## Proteins co-purifying with FLAG-tagged Par3A from mouse inner medullary collecting duct cells

Par3A (Pard3) is a scaffold of the Par polarity complex: with Par6 and atypical protein kinase C it helps set apical–basal polarity and tight-junction assembly in epithelia. Mouse inner medullary collecting duct (IMCD) cells were transiently transfected with FLAG-tagged Par3A, and complexes were captured on anti-FLAG beads after 48 h. They were compared with pull-downs from cells expressing the FLAG tag alone.

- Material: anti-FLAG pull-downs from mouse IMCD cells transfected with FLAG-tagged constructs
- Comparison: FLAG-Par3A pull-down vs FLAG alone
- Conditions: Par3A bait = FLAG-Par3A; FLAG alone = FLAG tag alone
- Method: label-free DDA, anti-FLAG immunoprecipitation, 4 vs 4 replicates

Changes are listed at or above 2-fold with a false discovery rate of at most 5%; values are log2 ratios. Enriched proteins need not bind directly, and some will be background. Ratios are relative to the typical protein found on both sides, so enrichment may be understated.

Of 629 proteins compared, 11 were enriched.

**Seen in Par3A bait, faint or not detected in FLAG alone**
- Partitioning defective 3 homolog (Pard3): 4/4 replicates
- RNA-binding protein FUS (Fus): 4/4 replicates
- Protein kinase C iota type (Prkci): 4/4 replicates
- Leucine--tRNA ligase, cytoplasmic (Lars1): 4/4 replicates
- Alpha-centractin (Actr1a): 4/4 replicates
- Serine/arginine-rich splicing factor 5 (Srsf5): 4/4 replicates
- RNA-binding protein 25 (Rbm25): 4/4 replicates
- Large ribosomal subunit protein eL43 (Rpl37a): 4/4 replicates
- Stalled ribosome sensor GCN1 (Gcn1): 4/4 replicates
- Centrosomal protein of 55 kDa (Cep55): 4/4 replicates
- Dihydropyrimidinase-related protein 2 (Dpysl2): 4/4 replicates

Besides the bait itself, protein kinase C iota (Prkci), the atypical PKC that partners Par3 in the Par complex, is captured with Par3A and not detected with the FLAG tag alone. Several RNA-binding and splicing proteins such as Fus, Srsf5 and Rbm25 also appear, but proteins of this kind often bind beads nonspecifically and should be treated with caution.